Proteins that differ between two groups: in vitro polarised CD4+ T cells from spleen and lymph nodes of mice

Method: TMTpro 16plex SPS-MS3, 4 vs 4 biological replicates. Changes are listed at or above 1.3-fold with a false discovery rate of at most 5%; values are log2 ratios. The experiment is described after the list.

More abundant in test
* Ttc39c (Tetratricopeptide repeat protein 39C)  +2.0, 4/4 agree
* Il21 (Interleukin-21)  +2.0, 4/4 agree
* Scin (Scinderin)  +2.0, 4/4 agree
* Il13 (Interleukin-13)  +1.9, 4/4 agree
* Plaur (Urokinase plasminogen activator surface receptor)  +1.8, 4/4 agree
* Rbp1 (Retinol-binding protein 1)  +1.6, 4/4 agree
* Tnfaip3 (Tumor necrosis factor alpha-induced protein 3)  +1.4, 4/4 agree
* Nmes1 (Normal mucosa of esophagus-specific gene 1 protein)  +1.4, 4/4 agree
* Adap1 (ArfGAP with dual PH domains 1)  +1.4, 4/4 agree
* Akr1c18 (Aldo-keto reductase family 1 member C18)  +1.4, 4/4 agree
* Dlg2 (Disks large homolog 2)  +1.3, 4/4 agree
* Lilrb4a (Leukocyte immunoglobulin-like receptor subfamily B member 4A)  +1.3, 4/4 agree
* Ido1 (Indoleamine 2,3-dioxygenase 1)  +1.3, 4/4 agree
* Ehd2 (EH domain-containing protein 2)  +1.2, 4/4 agree
* Rab20 (Ras-related protein Rab-20)  +1.2, 4/4 agree
* Vdr (Vitamin D3 receptor)  +1.2, 4/4 agree
* Bcl2l14 (Apoptosis facilitator Bcl-2-like protein 14)  +1.2, 4/4 agree
* Furin (Furin)  +1.2, 4/4 agree
* Serpinb6 (Serpin B6)  +1.1, 4/4 agree
* Mast4 (Microtubule-associated serine/threonine-protein kinase 4)  +1.1, 4/4 agree
* Sema7a (Semaphorin-7A)  +1.1, 4/4 agree
* Epn2 (Epsin-2)  +1.1, 4/4 agree
* Pde4b (Phosphodiesterase)  +1.1, 4/4 agree
* Papss2 (Bifunctional 3'-phosphoadenosine 5'-phosphosulfate synthase 2)  +1.0, 4/4 agree
* Arap2 (Arf-GAP with Rho-GAP domain, ANK repeat and PH domain-containing protein 2)  +1.0, 4/4 agree
* Fas (Tumor necrosis factor receptor superfamily member 6)  +1.0, 4/4 agree
* Sowahc (Ankyrin repeat domain-containing protein SOWAHC)  +1.0, 4/4 agree
* Obsl1 (Obscurin-like protein 1)  +1.0, 4/4 agree
* Icam1 (Intercellular adhesion molecule 1)  +1.0, 4/4 agree
* Sdc4 (Syndecan-4)  +0.9, 4/4 agree
* Cpne2 (Copine-2)  +0.9, 4/4 agree
* Irf5 (Interferon regulatory factor 5)  +0.9, 4/4 agree
* Dusp3 (Dual specificity protein phosphatase 3)  +0.9, 4/4 agree
* Rrad (GTP-binding protein RAD)  +0.9, 4/4 agree
* Traf1 (TNF receptor-associated factor 1)  +0.9, 4/4 agree
* Septin8 (Septin-8)  +0.8, 4/4 agree
* Lxn (Latexin)  +0.8, 4/4 agree
* Tdrkh (Tudor and KH domain-containing protein)  +0.8, 4/4 agree
* Arl10 (ADP-ribosylation factor-like protein 10)  +0.8, 4/4 agree
* Slfn5 (Schlafen family member 5)  +0.8, 4/4 agree
* Dglucy (D-glutamate cyclase, mitochondrial)  +0.8, 4/4 agree
* Jcad (Junctional cadherin 5-associated protein)  +0.8, 4/4 agree
* Mlkl (Mixed lineage kinase domain-like protein)  +0.8, 4/4 agree
* Trps1 (Zinc finger transcription factor Trps1)  +0.7, 4/4 agree
* Trex1 (Three-prime repair exonuclease 1)  +0.7, 4/4 agree
* Agpat4 (1-acyl-sn-glycerol-3-phosphate acyltransferase delta)  +0.7, 4/4 agree
* Nckap1 (Nck-associated protein 1)  +0.7, 4/4 agree
* Gpd2 (Glycerol-3-phosphate dehydrogenase, mitochondrial)  +0.7, 4/4 agree
* Them4 (Acyl-coenzyme A thioesterase THEM4)  +0.7, 4/4 agree
* Degs1 (Sphingolipid delta(4)-desaturase DES1)  +0.7, 4/4 agree
* Gpat3 (Glycerol-3-phosphate acyltransferase 3)  +0.7, 4/4 agree
* Ncf4 (Neutrophil cytosol factor 4)  +0.7, 4/4 agree
* Tmem161a (Transmembrane protein 161A)  +0.7, 4/4 agree
* Rnf19b (E3 ubiquitin-protein ligase RNF19B)  +0.7, 4/4 agree
* Hspa1a/Hspa1b (Heat shock 70 kDa protein 1A)  +0.7, 4/4 agree
* Serpinb6b (NK13)  +0.7, 4/4 agree
* Cyp4v2 (Cytochrome P450 4V2)  +0.6, 4/4 agree
* Uchl1 (Ubiquitin carboxyl-terminal hydrolase isozyme L1)  +0.6, 4/4 agree
* Cpeb4 (Cytoplasmic polyadenylation element-binding protein 4)  +0.6, 4/4 agree
* Cyba (Cytochrome b-245 light chain)  +0.6, 4/4 agree
* Camsap2 (Calmodulin-regulated spectrin-associated protein 2)  +0.6, 4/4 agree
* Nfat5 (Nuclear factor of activated T-cells 5)  +0.6, 4/4 agree
* Piezo1 (Piezo-type mechanosensitive ion channel component 1)  +0.6, 4/4 agree
* Ccdc137 (Coiled-coil domain-containing protein 137)  +0.6, 4/4 agree
* Crybg3 (Beta/gamma crystallin domain-containing protein 3)  +0.6, 4/4 agree
* Riox2 (Ribosomal oxygenase 2)  +0.6, 4/4 agree
* Dph5 (Diphthine methyl ester synthase)  +0.6, 4/4 agree
* Pnpla6 (Patatin-like phospholipase domain-containing protein 6)  +0.6, 4/4 agree
* Hsd17b11 (Estradiol 17-beta-dehydrogenase 11)  +0.6, 4/4 agree
* Tgfbr2 (TGF-beta receptor type-2)  +0.6, 4/4 agree
* Pgs1 (CDP-diacylglycerol--glycerol-3-phosphate 3-phosphatidyltransferase, mitochondrial)  +0.5, 4/4 agree
* Ccnd2 (G1/S-specific cyclin-D2)  +0.5, 4/4 agree
* Abcc1 (Multidrug resistance-associated protein 1)  +0.5, 4/4 agree
* Lgals1 (Galectin-1)  +0.5, 4/4 agree
* Sco1 (Protein SCO1 homolog, mitochondrial)  +0.5, 4/4 agree
* Galk2 (N-acetylgalactosamine kinase)  +0.5, 4/4 agree
* Cul7 (Cullin-7)  +0.5, 4/4 agree
* Mvp (Major vault protein)  +0.5, 4/4 agree
* Itpripl1 (Inositol 1,4,5-trisphosphate receptor-interacting protein-like 1)  +0.5, 4/4 agree
* Tapt1 (Transmembrane anterior posterior transformation protein 1)  +0.5, 4/4 agree
* RO60 (RNA-binding protein Ro60)  +0.5, 4/4 agree
* Chd9 (Chromodomain-helicase-DNA-binding protein 9)  +0.5, 4/4 agree
* Dip2c (Disco interacting protein 2 homolog C)  +0.5, 4/4 agree
* Ccne1 (G1/S-specific cyclin-E1)  +0.5, 4/4 agree
* Rnf149 (E3 ubiquitin-protein ligase RNF149)  +0.5, 4/4 agree
* Stat1 (Signal transducer and activator of transcription 1)  +0.5, 4/4 agree
* Bag3 (BAG family molecular chaperone regulator 3)  +0.5, 4/4 agree
* Zdhhc21 (Palmitoyltransferase ZDHHC21)  +0.5, 4/4 agree
* Ghdc (GH3 domain-containing protein)  +0.5, 4/4 agree
* Tomm5 (Mitochondrial import receptor subunit TOM5 homolog)  +0.5, 4/4 agree
* E2f3 (Transcription factor E2F3)  +0.5, 4/4 agree
* Pde7a (High affinity 3',5'-cyclic-AMP phosphodiesterase 7A)  +0.5, 4/4 agree
* Dstn (Destrin)  +0.5, 4/4 agree
* Scarb2 (Lysosome membrane protein 2)  +0.5, 4/4 agree
* Nme4 (Nucleoside diphosphate kinase, mitochondrial)  +0.5, 4/4 agree
* Tigar (Fructose-2,6-bisphosphatase TIGAR)  +0.5, 4/4 agree
* Mpp1 (55 kDa erythrocyte membrane protein)  +0.5, 4/4 agree
* Clic4 (Chloride intracellular channel protein 4)  +0.4, 4/4 agree
* Sting1 (Stimulator of interferon genes protein)  +0.4, 4/4 agree
* Phldb1 (Pleckstrin homology-like domain family B member 1)  +0.4, 4/4 agree
* Ada (Adenosine deaminase)  +0.4, 4/4 agree
* Htra2 (Serine protease HTRA2, mitochondrial)  +0.4, 4/4 agree
* Tmem33 (Transmembrane protein 33)  +0.4, 4/4 agree
* Creld1 (Protein disulfide isomerase Creld1)  +0.4, 4/4 agree
* Gsto1 (Glutathione S-transferase omega-1)  +0.4, 4/4 agree
* Q91WE4 (UPF0729 protein C18orf32 homolog)  +0.4, 4/4 agree
* Tmem59 (Transmembrane protein 59)  +0.4, 4/4 agree
* Lrrc8d (Volume-regulated anion channel subunit LRRC8D)  +0.4, 4/4 agree
* Sirt4 (NAD-dependent protein lipoamidase sirtuin-4, mitochondrial)  +0.4, 4/4 agree
* Suclg2 (Succinate--CoA ligase [GDP-forming] subunit beta, mitochondrial)  +0.4, 4/4 agree
* Mindy1 (Ubiquitin carboxyl-terminal hydrolase MINDY-1)  +0.4, 4/4 agree
* Kifap3 (Kinesin-associated protein 3)  +0.4, 4/4 agree
* Pnpla7 (Patatin-like phospholipase domain-containing protein 7)  +0.4, 4/4 agree
* Fsaf1 (40S small subunit processome assembly factor 1)  +0.4, 4/4 agree
* Myo5a (Unconventional myosin-Va)  +0.4, 4/4 agree
* Nadk2 (NAD kinase 2, mitochondrial)  +0.4, 4/4 agree
* Slc25a22 (Mitochondrial glutamate carrier 1)  +0.4, 4/4 agree
* Pmpca (Mitochondrial-processing peptidase subunit alpha)  +0.4, 4/4 agree
* Myo1g (Unconventional myosin-Ig)  +0.4, 4/4 agree
* Hmga1 (High mobility group protein HMG-I/HMG-Y)  +0.4, 4/4 agree
* Eogt (EGF domain-specific O-linked N-acetylglucosamine transferase)  +0.4, 4/4 agree
* Oxnad1 (Oxidoreductase NAD-binding domain-containing protein 1)  +0.4, 4/4 agree
* Timm8a1 (Mitochondrial import inner membrane translocase subunit Tim8 A)  +0.4, 4/4 agree
* Panx1 (Pannexin-1)  +0.4, 4/4 agree

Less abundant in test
* Hdc (Histidine decarboxylase)  -2.3, 4/4 agree
* Tanc2 (Protein TANC2)  -1.5, 4/4 agree
* Nrgn (Neurogranin)  -1.4, 4/4 agree
* Filip1l (Filamin A-interacting protein 1-like)  -1.3, 4/4 agree
* Pou2f2 (POU domain, class 2, transcription factor 2)  -1.3, 4/4 agree
* Xdh (Xanthine dehydrogenase/oxidase)  -1.3, 4/4 agree
* Pros1 (Vitamin K-dependent protein S)  -1.3, 4/4 agree
* Icos (Inducible T-cell costimulator)  -1.2, 4/4 agree
* Foxp1 (Forkhead box protein P1)  -1.2, 4/4 agree
* Ipcef1 (Interactor protein for cytohesin exchange factors 1)  -1.1, 4/4 agree
* Dnase2 (Deoxyribonuclease-2-alpha)  -1.1, 4/4 agree
* Bcl2l11 (Bcl-2-like protein 11)  -1.0, 4/4 agree
* Pacsin1 (Protein kinase C and casein kinase substrate in neurons protein 1)  -1.0, 4/4 agree
* Tnfsf10 (Tumor necrosis factor ligand superfamily member 10)  -1.0, 4/4 agree
* Calcoco1 (Calcium-binding and coiled-coil domain-containing protein 1)  -1.0, 4/4 agree
* Acy3 (N-acyl-aromatic-L-amino acid amidohydrolase (carboxylate-forming))  -0.9, 4/4 agree
* Naglu (Alpha-N-acetylglucosaminidase)  -0.9, 4/4 agree
* Rgs10 (Regulator of G-protein signaling 10)  -0.9, 4/4 agree
* Sema4c (Semaphorin-4C)  -0.9, 4/4 agree
* Stc2 (Stanniocalcin-2)  -0.9, 4/4 agree
* Ptprs (Receptor-type tyrosine-protein phosphatase S)  -0.9, 4/4 agree
* Pradc1 (Protease-associated domain-containing protein 1)  -0.9, 4/4 agree
* Tns1/Tns2/Tns3 (Tensin-1)  -0.8, 4/4 agree
* Epsti1 (Epithelial-stromal interaction protein 1)  -0.8, 4/4 agree
* Ldhb (L-lactate dehydrogenase B chain)  -0.8, 4/4 agree
* Kdm6b (Lysine-specific demethylase 6B)  -0.8, 4/4 agree
* Entpd1 (Ectonucleoside triphosphate diphosphohydrolase 1)  -0.8, 4/4 agree
* Ephx1 (Epoxide hydrolase 1)  -0.8, 4/4 agree
* Cdca3 (Cell division cycle-associated protein 3)  -0.8, 4/4 agree
* Ifi47 (GTP-binding protein)  -0.8, 4/4 agree
* Elk4 (ETS domain-containing protein Elk-4)  -0.7, 4/4 agree
* Xrcc3 (DNA repair protein XRCC3)  -0.7, 4/4 agree
* Timp2 (Metalloproteinase inhibitor 2)  -0.7, 4/4 agree
* Pou2f1 (POU domain, class 2, transcription factor 1)  -0.7, 4/4 agree
* Gng12 (Guanine nucleotide-binding protein G(I)/G(S)/G(O) subunit gamma-12)  -0.7, 4/4 agree
* Slfn1 (Schlafen family member 1)  -0.7, 4/4 agree
* Inpp4a (Inositol polyphosphate-4-phosphatase type I A)  -0.7, 4/4 agree
* Traf5 (TNF receptor-associated factor 5)  -0.7, 4/4 agree
* Mnd1 (Meiotic nuclear division protein 1 homolog)  -0.7, 4/4 agree
* Pmvk (Phosphomevalonate kinase)  -0.7, 4/4 agree
* Zfpm1 (Zinc finger protein ZFPM1)  -0.7, 4/4 agree
* Irag2 (Inositol 1,4,5-triphosphate receptor associated 2)  -0.7, 4/4 agree
* Suv39h1 (Histone-lysine N-methyltransferase SUV39H1)  -0.7, 4/4 agree
* Cep72 (Centrosomal protein of 72 kDa)  -0.7, 4/4 agree
* Trim14 (Tripartite motif-containing protein 14)  -0.7, 4/4 agree
* Zfp362 (Zinc finger protein 362)  -0.6, 4/4 agree
* Dapk3 (Death-associated protein kinase 3)  -0.6, 4/4 agree
* D630039A03Rik (RIKEN cDNA D630039A03 gene)  -0.6, 4/4 agree
* Plekhf1 (Pleckstrin homology domain-containing family F member 1)  -0.6, 4/4 agree
* Kmt5a (N-lysine methyltransferase KMT5A)  -0.6, 4/4 agree
* Rasa1 (Ras GTPase-activating protein 1)  -0.6, 4/4 agree
* Rbl1 (Retinoblastoma-like protein 1)  -0.6, 4/4 agree
* Stmn1 (Stathmin)  -0.6, 4/4 agree
* Ccdc15 (Coiled-coil domain-containing protein 15)  -0.6, 4/4 agree
* Lgals7 (Galectin-7)  -0.6, 4/4 agree
* Cat (Catalase)  -0.6, 4/4 agree
* Sts (Steryl-sulfatase)  -0.6, 4/4 agree
* Cirbp (Cold-inducible RNA-binding protein)  -0.6, 4/4 agree
* Tfeb (Transcription factor EB)  -0.6, 4/4 agree
* Nt5dc2 (5'-nucleotidase domain containing 2)  -0.6, 4/4 agree
* Tusc3 (Dolichyl-diphosphooligosaccharide--protein glycosyltransferase subunit TUSC3)  -0.6, 4/4 agree
* Zranb3 (DNA annealing helicase and endonuclease ZRANB3)  -0.6, 4/4 agree
* Cep55 (Centrosomal protein of 55 kDa)  -0.6, 4/4 agree
* Cd99l2 (CD99 antigen-like protein 2)  -0.5, 4/4 agree
* Terf1 (Telomeric repeat-binding factor 1)  -0.5, 4/4 agree
* Rad51c (DNA repair protein RAD51 homolog 3)  -0.5, 4/4 agree
* Entpd5 (Ectonucleoside triphosphate diphosphohydrolase 5)  -0.5, 4/4 agree
* Hlcs (Biotin--protein ligase)  -0.5, 4/4 agree
* Vnn1 (Pantetheinase)  -0.5, 4/4 agree
* Phf6 (PHD finger protein 6)  -0.5, 4/4 agree
* Prkar2b (cAMP-dependent protein kinase type II-beta regulatory subunit)  -0.5, 4/4 agree
* Ahi1 (Jouberin)  -0.5, 4/4 agree
* Prkar1a (cAMP-dependent protein kinase type I-alpha regulatory subunit)  -0.5, 4/4 agree
* Vat1 (Synaptic vesicle membrane protein VAT-1 homolog)  -0.5, 4/4 agree
* Fanci (Fanconi anemia group I protein homolog)  -0.5, 4/4 agree
* Uap1l1 (UDP-N-acetylhexosamine pyrophosphorylase-like protein 1)  -0.5, 4/4 agree
* Ptms (Parathymosin)  -0.5, 4/4 agree
* Pten (Phosphatidylinositol 3,4,5-trisphosphate 3-phosphatase and dual-specificity protein phosphatase PTEN)  -0.5, 4/4 agree
* Ptk7 (Inactive tyrosine-protein kinase 7)  -0.5, 4/4 agree
* Phactr2 (Phosphatase and actin regulator)  -0.5, 4/4 agree
* Slc4a7 (Sodium bicarbonate cotransporter 3)  -0.5, 4/4 agree
* Tmem192 (Transmembrane protein 192)  -0.5, 4/4 agree
* Tmco4 (Transmembrane and coiled-coil domain-containing protein 4)  -0.5, 4/4 agree
* Sh2d3c (SH2 domain-containing protein 3C)  -0.5, 4/4 agree
* Itgal (Integrin alpha-L)  -0.5, 4/4 agree
* Jade1 (Protein Jade-1)  -0.5, 4/4 agree
* Afmid (Kynurenine formamidase)  -0.5, 4/4 agree
* Dapp1 (Dual adapter for phosphotyrosine and 3-phosphotyrosine and 3-phosphoinositide)  -0.5, 4/4 agree
* Siae (Sialate O-acetylesterase)  -0.5, 4/4 agree
* Cand2 (Cullin-associated NEDD8-dissociated protein 2)  -0.5, 4/4 agree
* Ahdc1 (Transcription factor Gibbin)  -0.5, 4/4 agree
* Mrnip (MRN complex-interacting protein)  -0.5, 4/4 agree
* Mdm4 (Protein Mdm4)  -0.5, 4/4 agree
* Fli1 (Friend leukemia integration 1 transcription factor)  -0.5, 4/4 agree
* Spata24 (Spermatogenesis-associated protein 24)  -0.5, 4/4 agree
* Hexa (Beta-hexosaminidase subunit alpha)  -0.5, 4/4 agree
* Chd3 (Chromodomain helicase DNA binding protein 3)  -0.5, 4/4 agree
* Lig1 (DNA ligase 1)  -0.5, 4/4 agree
* Eno3 (Beta-enolase)  -0.4, 4/4 agree
* Znf318 (Zinc finger protein 318)  -0.4, 4/4 agree
* Arl13b (ADP-ribosylation factor-like protein 13B)  -0.4, 4/4 agree
* Mcm7 (DNA replication licensing factor MCM7)  -0.4, 4/4 agree
* Ppt1 (Palmitoyl-protein thioesterase 1)  -0.4, 4/4 agree
* Abracl (Costars family protein ABRACL)  -0.4, 4/4 agree
* Eme1 (Structure-specific endonuclease subunit EME1)  -0.4, 4/4 agree
* Q80WR5 (UPF0688 protein C1orf174 homolog)  -0.4, 4/4 agree
* Lasp1 (LIM and SH3 domain protein 1)  -0.4, 4/4 agree
* Mcm4 (DNA replication licensing factor MCM4)  -0.4, 4/4 agree
* Optn (Optineurin)  -0.4, 4/4 agree
* Celf2 (CUGBP Elav-like family member 2)  -0.4, 4/4 agree
* Mcm6 (DNA replication licensing factor MCM6)  -0.4, 4/4 agree
* Ubr7 (Putative E3 ubiquitin-protein ligase UBR7)  -0.4, 4/4 agree
* Dtnb/Dtna (Dystrobrevin beta)  -0.4, 4/4 agree
* Lamtor2 (Ragulator complex protein LAMTOR2)  -0.4, 4/4 agree
* DSCC1 (Sister chromatid cohesion protein DCC1)  -0.4, 4/4 agree
* Tnks1bp1 (182 kDa tankyrase-1-binding protein)  -0.4, 4/4 agree
* Pgap1 (GPI inositol-deacylase)  -0.4, 4/4 agree
* Stk11ip (Serine/threonine-protein kinase 11-interacting protein)  -0.4, 4/4 agree
* Asap1 (Arf-GAP with SH3 domain, ANK repeat and PH domain-containing protein 1)  -0.4, 4/4 agree
* Mcm2 (DNA replication licensing factor MCM2)  -0.4, 4/4 agree
* Gfod1 (Glucose-fructose oxidoreductase domain-containing protein 1)  -0.4, 4/4 agree
* Ugdh (UDP-glucose 6-dehydrogenase)  -0.4, 4/4 agree
* Pcna (Proliferating cell nuclear antigen)  -0.4, 4/4 agree
* Tle3 (Transducin-like enhancer protein 3)  -0.4, 4/4 agree
* Stk17b (Serine/threonine-protein kinase 17B)  -0.4, 4/4 agree
* Kmt2e (Inactive histone-lysine N-methyltransferase 2E)  -0.4, 4/4 agree
* H2ax (Histone H2AX)  -0.4, 4/4 agree
* H2bc14 (Histone H2B type 1-M)  -0.4, 4/4 agree
* Plaat3 (Phospholipase A and acyltransferase 3)  -0.4, 4/4 agree
* Lamtor1 (Ragulator complex protein LAMTOR1)  -0.4, 4/4 agree
* Nfkbib (NF-kappa-B inhibitor beta)  -0.4, 4/4 agree
* Hmgb2 (High mobility group protein B2)  -0.4, 4/4 agree
* Mllt3 (Protein AF-9)  -0.4, 4/4 agree
* Atp8a1 (Phospholipid-transporting ATPase IA)  -0.4, 4/4 agree
* Rfc4 (Replication factor C subunit 4)  -0.4, 4/4 agree
* Rap1a (Ras-related protein Rap-1A)  -0.4, 4/4 agree
* Usp3 (Ubiquitin carboxyl-terminal hydrolase 3)  -0.4, 4/4 agree
* Tfap4 (Activator protein 4)  -0.4, 4/4 agree
* Ptbp3 (Polypyrimidine tract-binding protein 3)  -0.4, 4/4 agree
* Rab9a (Ras-related protein Rab-9A)  -0.4, 4/4 agree
* Vav3 (Guanine nucleotide exchange factor VAV3)  -0.4, 4/4 agree
* Kiz (Centrosomal protein kizuna)  -0.4, 4/4 agree

The comparison: pathogenic Th2 (TSLP + anti-GITR) vs classical Th2 polarisation, in HDAC1 knockout cells. Naive CD4+ T cells from mice lacking histone deacetylase 1 (HDAC1) in T cells were activated and polarised for about three days. The classical Th2 condition used IL-4 and IL-2 with IFN-γ and TGF-β blockade. The pathogenic Th2 condition used the same cocktail plus thymic stromal lymphopoietin (TSLP) and an agonistic antibody to GITR, a TNF receptor superfamily co-stimulatory receptor. Pathogenic Th2 cells are the IL-5/IL-13-producing effectors implicated in allergic asthma.

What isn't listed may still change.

The type 2 and follicular-helper cytokines IL-13 and IL-21 rise under pathogenic conditions. So do the NF-κB targets A20 (Tnfaip3) and ICAM-1, alongside IDO1, Fas and Plaur, consistent with TNF-receptor-family and TSLP signalling. Histidine decarboxylase, ICOS, FOXP1 and the pro-apoptotic BIM (Bcl2l11) are lower. Because the pathogenic cultures received both TSLP and a GITR agonist, individual changes cannot be attributed to either stimulus alone.